Title: Oryctolagus cuniculus CMAS (CMP-N-acetylneuraminic acid synthase)

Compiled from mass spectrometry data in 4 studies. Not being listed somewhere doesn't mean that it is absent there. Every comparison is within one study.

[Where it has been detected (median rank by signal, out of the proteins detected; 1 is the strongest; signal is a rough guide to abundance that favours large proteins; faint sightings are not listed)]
liver (Oryctolagus cuniculus with Rabbit haemorrhagic disease virus) | no. 430 of 1200 (1 study)
liver | no. 500 of 800 (3 studies, 450 to 530)
heart left ventricle | no. 1300 of 4300 (1 study)